Polar metabolites of human iPSC-derived neural progenitor cells, HILIC negative mode

Neural progenitor cells were made from induced pluripotent stem cells of typically developing males by embryoid-body neural induction under dual SMAD inhibition, followed by rosette selection and expansion. They serve as controls for fragile X syndrome, a disorder in which loss of the FMR1-encoded protein FMRP disturbs neuronal and mitochondrial metabolism, including the conversion of glutamine to glutamate. Methanol extracts were analysed by hydrophilic-interaction chromatography with negative-ion mass spectrometry.

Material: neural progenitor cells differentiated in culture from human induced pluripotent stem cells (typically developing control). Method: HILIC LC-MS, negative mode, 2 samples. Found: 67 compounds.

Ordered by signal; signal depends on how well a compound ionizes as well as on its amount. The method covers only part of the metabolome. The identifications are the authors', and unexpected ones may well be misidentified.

• N-Acetylaspartic acid
• Lactic acid
• Malic acid
• Glutamic acid or N-Methyl-D-aspartic acid
• Isocitric acid
• UDP-N-acetylglucosamine
• ATP
• Aspartic acid
• Pyroglutamic acid
• O-Acetylserine or N-Acetylserine
• Fructose 1,6-bisphosphate
• Gluconic acid
• Fumaric acid
• 3-Hydroxy-3-methylglutaric acid
• N-Acetylglutamic acid
• UTP
• GABA
• 2-Oxoglutaric acid
• Galactose or Psicose or Sorbose
• CDP-ethanolamine
• ADP
• 3-Methyl-2-oxovaleric acid
• 3-Phosphoglyceric acid
• Galactose 1-phosphate or Glucose 6-phosphate or Mannose 6-phosphate
• 2-Phosphoglyceric acid
• N-Acetylmethionine
• Sorbitol or Mannitol or Galactitol
• Phosphocreatine
• Fructose 6-phosphate
• UDP
• 3-Sulfinoalanine
• Dihydroxyacetone phosphate
• Pyruvic acid
• AMP
• N-Acetylalanine
• Succinic acid or Methylmalonic acid
• Phosphoenolpyruvic acid
• CTP
• Ribose 5-phosphate
• Oxalic acid
• Hydroxyphenyllactic acid or Homovanillic acid
• N-Acetylcysteine
• Gulose or Mannose
• NADH
• Methylacetoacetic acid
• N-Formylmethionine
• GDP-mannose
• Glucosamine 6-phosphate
• Melibiose or Trehalose or Sucrose
• Deoxycytidine
• dTMP
• IMP
• ADP-glucose
• Glyceric acid
• 2-Hydroxybutyric acid
• GDP
• dCMP
• GMP
• dATP
• CDP
• Dihydroorotic acid
• cAMP
• Guanosine
• Folic acid
• dAMP
• dUMP
• ADP-ribose

N-acetylaspartate, a metabolite characteristic of neural tissue, has the strongest signal. Lactate follows, consistent with the glycolytic metabolism typical of progenitor cells. TCA-cycle intermediates such as malate, isocitrate and fumarate, together with glutamate and aspartate, also rank high.